CD630_34580 Membrane protein in Clostridioides difficile [Q180V6]

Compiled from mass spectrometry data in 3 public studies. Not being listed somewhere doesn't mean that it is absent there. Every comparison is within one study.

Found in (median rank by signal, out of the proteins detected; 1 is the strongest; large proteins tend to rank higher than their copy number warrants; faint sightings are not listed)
cultured cells: rank 560 of 1500 (2 studies, 490 to 630)
cultured cells (Clostridioides difficile with Agathobacter rectalis): rank 1200 of 1700 (1 study)

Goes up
spores vs vegetative cells [spores of Clostridioides difficile 630 vs vegetative cells of Clostridioides difficile 630 grown in culture]: 3.1× (n=3)

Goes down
co-culture with Agathobacter rectalis vs mono-culture [Clostridioides difficile 630 grown anaerobically in mGAM medium]: 3.6× (n=4)